Title: S100A9 (Uncharacterized protein), Equus caballus

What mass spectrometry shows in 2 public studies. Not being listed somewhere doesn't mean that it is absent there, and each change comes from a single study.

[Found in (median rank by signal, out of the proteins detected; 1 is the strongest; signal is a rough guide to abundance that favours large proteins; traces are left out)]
• right atrium: no. 1500 of 3000 (1 study)
• left atrium: no. 1600 of 3100 (1 study)
• articular cartilage: no. 1800 of 3000 (1 study)